PA2828 (Probable aminotransferase) in Pseudomonas aeruginosa [Q9I015]

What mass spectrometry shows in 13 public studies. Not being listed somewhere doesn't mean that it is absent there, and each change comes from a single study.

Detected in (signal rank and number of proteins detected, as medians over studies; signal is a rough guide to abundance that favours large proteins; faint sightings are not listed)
- cultured cells (Pseudomonas aeruginosa with Pseudomonas phage WCHPA-P1)  rank 360 of 3400 (1 study)
- cultured cells (Pseudomonas aeruginosa with Pseudomonas phage phiKZ)  rank 560 of 3000 (2 studies, 440 to 670)
- cultured cells  rank 820 of 2800 (9 studies, middle half 770 to 1200)
- intracellular in epithelial cells (Pseudomonas aeruginosa with Homo sapiens)  rank 1500 of 4200 (1 study)

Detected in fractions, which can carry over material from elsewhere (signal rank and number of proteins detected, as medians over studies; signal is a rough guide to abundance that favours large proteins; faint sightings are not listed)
- cultured cells, extracellular vesicles  rank 500 of 1800 (1 study)
- cultured cells, soluble fraction  rank 610 of 2200 (1 study)

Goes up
- oxaborole-resistant mutant 11 vs wild type, in Pseudomonas aeruginosa cultured in LB medium to early stationary phase: 1.5-fold (n=4)

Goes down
- Juk-expressing vs Juk-lacking cells, both infected with phiKZ for 5 min, in Pseudomonas aeruginosa cells grown in culture: 1.9-fold (n=3)